# PCTP, Phosphatidylcholine transfer protein in Homo sapiens [Q9UKL6]

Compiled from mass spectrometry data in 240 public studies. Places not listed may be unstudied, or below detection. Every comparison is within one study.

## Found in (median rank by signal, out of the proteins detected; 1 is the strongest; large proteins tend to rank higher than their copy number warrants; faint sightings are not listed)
pelvis bone marrow; no. 920 of 5500 (1 study)
bile; no. 710 of 2000 (2 studies, 230 to 1200)
H460 cells; no. 1700 of 6500 (1 study)
soleus muscle; no. 1200 of 3600 (1 study)
colorectal tumor; no. 2200 of 10000 (1 study)
primary hepatocytes; no. 1700 of 5400 (2 studies, 1400 to 2000)
vertebra bone marrow; no. 1800 of 5400 (1 study)
skeletal muscle; no. 1300 of 2800 (2 studies, 710 to 2000)
1321N1 cells; no. 2700 of 11000 (1 study)
blood platelets; no. 1700 of 4100 (1 study)
hepatocytes; no. 1600 of 3400 (6 studies, 980 to 1700)
prostate cancer organoids; no. 2300 of 7100 (1 study)
blood; no. 1700 of 3400 (1 study)
LPS141 cells; no. 2400 of 6600 (1 study)
BT-474 cells; no. 2400 of 5800 (4 studies, 1700 to 6900)
colon goblet cells; no. 2600 of 6800 (1 study)
liver; no. 2300 of 4900 (14 studies, middle half 1900 to 2600)
platelets; no. 2000 of 3500 (3 studies, 1400 to 2000)
skin mast cells; no. 1800 of 2900 (1 study)
skull bone marrow; no. 2200 of 4300 (1 study)
Caco-2 cells; no. 2600 of 6000 (2 studies, 2300 to 3000)
KM12C cells; no. 2800 of 6800 (1 study)
keratinocytes; no. 2400 of 4900 (1 study)
HEL cells; no. 2600 of 5500 (1 study)
skin-derived mast cells; no. 2200 of 4100 (1 study)
kidney cortex; no. 2800 of 6200 (1 study)
liver metastasis; no. 3000 of 7000 (1 study)
colon; no. 2700 of 5600 (2 studies, 1800 to 3600)
bone marrow plasma cells; no. 2800 of 5900 (1 study)
hepatic progenitor cells; no. 2100 of 3400 (1 study)
blood neutrophils; no. 2400 of 4000 (6 studies, 1400 to 2600)
neutrophils; no. 2400 of 4100 (2 studies, 2100 to 2700)
kidney; no. 2800 of 5400 (2 studies, 1500 to 4000)
intermediate monocytes; no. 2400 of 4100 (1 study)
iPSC-derived microglia; no. 3100 of 6700 (2 studies, 2700 to 3500)
peripheral blood mononuclear cells; no. 3000 of 6300 (3 studies, 2700 to 4300)
IMR-90 cells; no. 3400 of 7500 (1 study)
HepG2 cells; no. 3500 of 8200 (7 studies, 2700 to 6300)
intestinal organoid monolayers (Homo sapiens with microbial community); no. 3100 of 6300 (1 study)
THP-1 macrophages; no. 2900 of 5600 (3 studies, 2900 to 3700)
luminal progenitor cells; no. 3000 of 5800 (1 study)
QBI-293 cells; no. 3300 of 7000 (1 study)
K562 cells; no. 3400 of 7100 (11 studies, middle half 2600 to 3600)
SW1463 cells; no. 3700 of 8600 (1 study)
iPSC-derived macrophages; no. 3400 of 7200 (2 studies, 2400 to 4500)
VL-17A cells; no. 3200 of 6100 (1 study)
leukemic stem/progenitor cells; no. 3600 of 7800 (1 study)
SW480 cells; no. 3600 of 7800 (2 studies, 3500 to 3700)
thoracic aorta; no. 3400 of 6800 (1 study)
Kasumi-1 cells; no. 2600 of 4200 (1 study)
mammary epithelial and breast cancer cell lines; no. 2700 of 4300 (1 study)
bronchoalveolar lavage fluid; no. 2800 of 4600 (1 study)
liver spheroids; no. 3200 of 5900 (1 study)
RKO cells; no. 3600 of 7100 (2 studies, 3300 to 3900)
KM12SM cells; no. 3500 of 6700 (1 study)
HT-29 cells; no. 3900 of 8000 (2 studies, 3700 to 4000)
kidney tubulointerstitium; no. 3600 of 6800 (1 study)
HFFF-TERT fibroblasts (Homo sapiens with Human betaherpesvirus 5); no. 3800 of 7800 (1 study)
SEM cells; no. 3900 of 8100 (1 study)
transplanted colon organoids; no. 3600 of 6700 (1 study)
ovarian tumor; no. 4200 of 8900 (1 study)
A549 cells; no. 3800 of 7400 (9 studies, middle half 3000 to 4400)
TEX cells; no. 3600 of 6800 (1 study)
pleura; no. 3300 of 5500 (1 study)
A549-hACE2 cells (Homo sapiens with Severe acute respiratory syndrome coronavirus 2); no. 3700 of 6700 (1 study)
lung; no. 4400 of 9800 (2 studies, 3300 to 5500)
A549-hACE2 cells; no. 3700 of 6700 (1 study)
THP-1 cells; no. 3500 of 6100 (7 studies, 320 to 3900)
BE(2)-C cells; no. 3900 of 7400 (1 study)
MCF7 cells; no. 4000 of 7800 (5 studies, 2700 to 5800)
THP-1 macrophages (Homo sapiens with Vaccinia virus); no. 3900 of 7200 (1 study)
KMS-34 cells; no. 3100 of 4700 (1 study)
BT-20 cells; no. 4100 of 8100 (1 study)
HEK293T cells; no. 4100 of 7700 (6 studies, 3700 to 6200)
neural progenitor cells; no. 4000 of 7500 (2 studies, 3900 to 4200)
kidney tubular epithelial cells; no. 4500 of 9200 (1 study)
MFM223 and MDA-MB-231 cells; no. 3900 of 6900 (1 study)
AML cells; no. 3900 of 6600 (1 study)
interventricular septum; no. 3500 of 5400 (1 study)
iPSC-derived neurons; no. 4200 of 7600 (2 studies, 3500 to 4900)
pancreatic tumor; no. 4400 of 8200 (2 studies, 3700 to 5100)
VCaP cells; no. 4100 of 7100 (1 study)
PC-3 cells; no. 4600 of 9000 (1 study)
LX-2 cells; no. 4100 of 7300 (2 studies, 3400 to 4900)
midbrain organoids; no. 3800 of 6300 (1 study)
mobilized peripheral blood CD34+ cells; no. 4500 of 8300 (1 study)
anterior lens capsule; no. 3600 of 5500 (1 study)
monocyte-derived macrophages; no. 3800 of 5800 (3 studies, 2300 to 3900)
metastatic pancreatic ductal adenocarcinoma tumor; no. 4100 of 7000 (1 study)
U1 cells (Homo sapiens with Human immunodeficiency virus 1); no. 4000 of 6400 (1 study)
EBC-1 cells; no. 4200 of 7100 (1 study)
U937 cells; no. 4200 of 6800 (2 studies, 4100 to 4300)
glioma stem cells; no. 4200 of 7000 (1 study)
SH-SY5Y cells; no. 4800 of 8900 (4 studies, 1900 to 5400)
U2OS cells; no. 4800 of 8700 (3 studies, 3800 to 7000)
synovial membrane; no. 4300 of 7000 (1 study)
NCI-H660 cells; no. 5000 of 9500 (1 study)
T47D cells; no. 3800 of 5600 (3 studies, 3200 to 4600)
SK-MEL-2 cells; no. 4600 of 8000 (1 study)
induced neurons; no. 4200 of 6700 (2 studies, 4000 to 4500)
placenta barrier model; no. 4300 of 7000 (1 study)
MV4-11 cells; no. 4500 of 7400 (1 study)
A431 cells; no. 4600 of 7900 (1 study)
embryoid bodies; no. 5100 of 9500 (1 study)
breast tumor; no. 4300 of 6700 (1 study)
myocardium; no. 4100 of 6000 (1 study)
H441 cells; no. 4600 of 7600 (1 study)
microglia; no. 4500 of 7200 (1 study)
colon organoids; no. 4600 of 7500 (1 study)
SK-MEL-28 cells; no. 5600 of 11000 (1 study)
Huh7 cells; no. 4800 of 8200 (3 studies, 2800 to 5600)
NCI-H1975 cells; no. 4800 of 7900 (1 study)
blood outgrowth endothelial cells; no. 4900 of 8300 (1 study)
jejunal enteroids; no. 4500 of 6700 (1 study)
jejunal enterocytes; no. 4300 of 6200 (1 study)
liver endothelial cells; no. 5100 of 8400 (1 study)
Huh7 cells (Homo sapiens with Severe acute respiratory syndrome coronavirus 2); no. 4900 of 7600 (1 study)
melanoma cells; no. 4800 of 7400 (1 study)
NALM-6 cells; no. 5100 of 8100 (1 study)
cardiac endothelial cells; no. 5200 of 8400 (1 study)
HCT116 cells; no. 5300 of 8700 (5 studies, 3900 to 6000)
HEK293 cells; no. 4800 of 7200 (10 studies, middle half 3900 to 5300)
OECM-1 cells; no. 4700 of 6700 (1 study)
SW620 cells; no. 4900 of 7300 (2 studies, 4300 to 5500)
293T cells; no. 5000 of 7600 (1 study)
A375 cells; no. 5300 of 8600 (2 studies)
lymphoma cell lines; no. 5500 of 9100 (1 study)
induced pluripotent stem cells; no. 5100 of 7800 (3 studies, 4600 to 6500)
293T cells (Homo sapiens with Severe acute respiratory syndrome coronavirus 2); no. 5000 of 7600 (1 study)
aortic endothelial cells; no. 5400 of 8600 (1 study)
PANC-1 cells; no. 5100 of 7600 (2 studies, 4600 to 5600)
MM.1S cells; no. 5300 of 8300 (1 study)
HUVEC; no. 5400 of 8500 (1 study)
MCF10A cells; no. 5100 of 7500 (2 studies, 3800 to 6400)
MD55A3 cells; no. 5200 of 7700 (1 study)
SNU-C5 cells; no. 5400 of 8000 (1 study)
HAP1 cells; no. 5500 of 7900 (2 studies, 5100 to 5900)
MDA-MB-468 cells; no. 6400 of 11000 (1 study)
endothelial colony forming cells; no. 5700 of 8300 (1 study)
HEK293 Flp-In cells; no. 5700 of 8400 (1 study)
SNU-C5 cells (Homo sapiens with Escherichia coli); no. 5900 of 9100 (1 study)
LS180 cells; no. 6600 of 11000 (1 study)
lung endothelial cells; no. 5900 of 8500 (1 study)
head and neck squamous cell carcinoma tumor; no. 6200 of 9200 (1 study)
MDA-MB-231 cells; no. 6300 of 9300 (3 studies, 3600 to 6400)

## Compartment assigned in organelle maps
cytosol; A549 cells
cytosol, including cytoskeleton; MCF7 cells

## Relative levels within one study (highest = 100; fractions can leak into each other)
MCF7 cells 100, HCC1954 cells 66, HCC70 cells 63, HCC1569 cells 51, down to BT-549 cells 27
HCC1143 cells 100, MCF7 cells 82, MDA-MB-157 cells 75, HCC38 cells 72, down to SUM149PT cells 50
HCC1599 cells 100, HCC2157 cells 75, HCC1937 cells 68, MDA-MB-231 cells 51, down to BT-549 cells 26
RKO cells 100, HT-29 cells 71, induced pluripotent stem cells 53
SK-MEL-1 cells 100, SK-MEL-3 cells 91, SH-4 cells 76, G-361 cells 50, down to RPMI-7951 cells 41
Kasumi-10 cells 100, COG-LL-355h cells 81, CCRF-CEM cells 64, TALL-104 cells 60, down to MHH-CALL-4 cells 15
LPS141 cells 100, MCF7 cells 77, K562 cells 72, SK-MEL-2 cells 54, down to BLM cells 15

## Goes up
human BT-474 breast cancer cells | trastuzumab-resistant vs parental | 2.2x
cultured human cells | FBL knockdown vs scrambled control, 48 h | 1.3x (n=3)
cultured human cells | FBL knockdown vs scrambled control, 96 h | 1.4x (n=3)
embryoid bodies differentiated from human HS980 embryonic stem cells vs human HS980 embryonic stem cells | embryoid body differentiation vs undifferentiated stem cells | 1.6x (n=3)
patient-derived GNS166 glioma stem cells cultured as adherent neural stem cell cultures | 5 µM FRB44 vs untreated | 1.5x (n=4)
patient-derived GNS166 glioma stem cells cultured as adherent neural stem cell cultures | 5 µM FRB56 vs untreated | 1.9x (n=4)
human GSC456 glioblastoma stem cells | YRDC knockdown vs control knockdown, both in high threonine medium | 1.3x (n=4)
human HCT-116 colon cancer cells | CB093 (24 h) vs DMSO | 1.7x (n=4)
human HCT116 cells with auxin-inducible degron-tagged UPF1 | auxin-induced UPF1 depletion (24 h) vs DMSO | 1.5x (n=4)
human HEK293T cells | chronic heat stress 39 °C for 4 days vs 37 °C, Hsp90α knockout | 1.9x (n=3)
human HEK293T cells | chronic heat stress 39 °C for 4 days vs 37 °C, Hsp90β knockout | 1.7x (n=3)
CD34-positive hematopoietic stem cells from mobilized peripheral blood of healthy donors, expanded in vitro | 14 days on 2D polystyrene vs day 0 | 2.2x (n=4)
human IMR90 lung fibroblasts | replicative senescence vs proliferative cells | 2.3x (n=4)
H9 human embryonic stem cells differentiating into induced neurons by NGN2 induction | day 1 vs day 0 of neuronal differentiation | 2.6x (n=2)
H9 human embryonic stem cells differentiating into induced neurons by NGN2 induction | day 2 vs day 0 of neuronal differentiation | 4x (n=2)
H9 human embryonic stem cells differentiating into induced neurons by NGN2 induction | day 4 vs day 0 of neuronal differentiation | 3.9x (n=2)
H9 human embryonic stem cells differentiating into induced neurons by NGN2 induction | day 6 vs day 0 of neuronal differentiation | 3.4x (n=2); this study has 3 more such comparisons
human iPSC-derived cells carrying doxycycline-inducible NGN2, cultured feeder-free | day 7 of neuronal induction vs undifferentiated iPSCs | 3.6x (n=3)
human iPSC-derived cells carrying doxycycline-inducible NGN2, cultured feeder-free | day 14 of neuronal induction vs undifferentiated iPSCs | 1.7x (n=3)
human induced pluripotent stem cells 201B7 vs human dermal fibroblasts HDF1388 in culture | iPSC 201B7 vs parental dermal fibroblasts | 1.6x (n=3)
human Ff-I01 iPSCs differentiated into hepatocyte-like cells in 2D culture | day 4 of differentiation vs day 0 iPSCs | 3.8x (n=2)
human Ff-I01 iPSCs differentiated into hepatocyte-like cells in 2D culture | day 7 of differentiation vs day 0 iPSCs | 2.5x (n=3)
human Ff-I01 iPSCs differentiated into hepatocyte-like cells in 2D culture | day 9 of differentiation vs day 0 iPSCs | 3.6x (n=3)
human Ff-I01 iPSCs differentiated into hepatocyte-like cells in 2D culture | day 11 of differentiation vs day 0 iPSCs | 2.5x (n=3)
human Ff-I01 iPSCs differentiated into hepatocyte-like cells in 2D culture | day 13 of differentiation vs day 0 iPSCs | 1.5x (n=3)
human K562 cells with SNORD91A gene inactivated | PMA vs untreated, in SNORD91A-inactivated cells | 1.9x (n=4)
human LNCaP cells grown in charcoal-stripped serum medium | 10 nM R1881 vs ethanol vehicle | 3.4x (n=3)
human MCF7 breast cancer cells | STARD7 shRNA knockdown vs control shRNA | 2x (n=3)
human MCF7 breast cancer cells | long-term estrogen-deprived (LTED) vs parental, both serum-starved and unstimulated | 1.9x (n=3)
human MCF7 breast cancer cells | long-term estrogen-deprived (LTED) cells in their own estrogen-free medium vs parental cells in normal medium | 1.8x (n=3)
human MCF7 breast cancer cells | tamoxifen-resistant (TAMR) cells with 4-hydroxytamoxifen vs parental cells in normal medium | 1.5x (n=3)
human MCF7 breast cancer cells | long-term estrogen deprivation vs parental regular medium | 3.7x (n=3)
human MOLM-14 acute myeloid leukemia cells | crenolanib plus HPI-1 combination vs DMSO control | 1.3x (n=3)
human OCI-Ly8 diffuse large B cell lymphoma cells | DOT1L inhibitor plus EZH2 inhibitor vs DMSO | 1.6x (n=4)
human PANC-1 pancreatic cancer cells | RMC-7977 (168 h) vs DMSO | 1.6x (n=3)
human SEM B-cell acute lymphoblastic leukemia cells carrying an auxin-inducible degron on CTCF | CTCF degradation by IAA (48 h) vs untreated | 1.3x (n=3)
human SH-SY5Y neuroblastoma cells | differentiation for 10 days vs undifferentiated, wild type | 1.8x (n=3)
human pluripotent stem cells differentiating into cerebral organoids | 4 days vs 0 min of differentiation | 1.5x (n=4)
human pluripotent stem cells differentiating into cerebral organoids | 8 days vs 0 min of differentiation | 1.4x (n=4)
PMA-differentiated human THP-1 macrophages vs human THP-1 cells | PMA-differentiated M0 macrophages vs undifferentiated THP-1 monocytes | 1.7x (n=3)
human naive pluripotent stem cells differentiated in 2D culture toward trophectoderm | 2% DMSO vs N2B27 medium without DMSO | 2.7x

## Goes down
primary B cells isolated from human peripheral blood and cultured | EBV infection (2 days) vs uninfected | 1.3x (n=3)
human hiPSC-derived Ngn2-induced neurons vs human hiPSCs | Ngn2-induced neurons (18 days) vs hiPSCs | 2.5x (n=2)
human iPSC-derived cardiomyocytes | day 60 vs day 5 of maturation, wild type | 3.7x (n=3)
human iPSC-derived cardiomyocytes | day 60 vs day 5 of maturation, cTnC D65A mutant | quantified only in D65A day 5 (n=3)
human induced pluripotent stem cells differentiated into keratinocytes in culture | passage 0 vs day 17 of differentiation | 1.7x (n=5)
human K562 chronic myeloid leukemia cells and their imatinib-resistant derivative ImR | imatinib-resistant ImR vs parental K562, both drug-free | 1.7x (n=4)
liver tissue from patients with hepatocellular carcinoma | hepatocellular carcinoma tumor vs adjacent non-tumor tissue | 3.4x (n=124)
immune cell-depleted cell pellets (tumor, hepatocyte and stromal cells) from liver tissue of patients with hepatocellular carcinoma | hepatocellular carcinoma tumor vs adjacent non-tumorous liver | 1.9x (n=29)
early-stage non-small cell lung cancer tumours | squamous cell carcinoma vs adenocarcinoma | 1.4x (n=32)
human LX-2 hepatic stellate cell line lysates | TGF-β1 vs untreated | 1.5x (n=6)
human U251 glioblastoma cells under continuous temozolomide treatment | temozolomide for 6 days vs untreated | 1.9x (n=5)
human U251 glioblastoma cells under continuous temozolomide treatment | temozolomide for 10 days vs untreated | 2.2x (n=5)
human U251 glioblastoma cells under continuous temozolomide treatment | temozolomide for 13 days vs untreated | 2.1x (n=5)
human U251 glioblastoma cells under continuous temozolomide treatment | temozolomide for 21 days vs untreated | 2.1x (n=5)
human UM-Chor1 chordoma cells expressing Cas9 | TBXT-inhibiting DARPin D4 vs control DARPin E3_5, both with IGFBP3 knockout | 1.5x (n=3)

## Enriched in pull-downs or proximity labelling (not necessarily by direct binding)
StcE E447D mucin pull-downs from human OVCAR-3 ovarian cancer cell lysate vs human OVCAR-3 ovarian cancer cell lysate | StcE E447D pull-down vs unenriched lysate | 20x (n=3)
biotin-azide Neutravidin pull-downs of photo-crosslinked probe-labelled proteins from human SJSA-1 cells | PP-2 probe (5 µM) vs null probe (20 µM) | quantified only in PP-2 probe (n=4)

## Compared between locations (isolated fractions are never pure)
Homo sapiens CD4+ T cells | nucleus vs cytosol, resting cells | 4.8x lower (n=3)
Homo sapiens CD4+ T cells | membrane/organelle fraction vs cytosol, resting cells | 2.4x lower (n=3)
Homo sapiens | RKO cells vs iPSCs | 1.9x higher (n=3)